**RPL2B (Large ribosomal subunit protein uL2B) in Saccharomyces cerevisiae**

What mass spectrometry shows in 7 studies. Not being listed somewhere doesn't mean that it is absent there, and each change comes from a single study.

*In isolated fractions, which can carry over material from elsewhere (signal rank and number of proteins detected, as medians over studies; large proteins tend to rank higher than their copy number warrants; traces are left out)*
* cultured cells, ribosomes: rank 9 of 1900 (1 study)
* cultured cells, nucleus: rank 23 of 3400 (1 study)
* cultured cells, chromatin: rank 100 of 4300 (2 studies, 36 to 170)
* cultured cells, vacuolar membrane: rank 350 of 2600 (1 study)

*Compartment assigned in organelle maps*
* ribosome: yeast cells

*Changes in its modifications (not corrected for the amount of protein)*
* S95 phosphorylation (P0CX46): starvation vs exponential growth [Saccharomyces cerevisiae BY4741 cells]: 2.6× lower (n=2)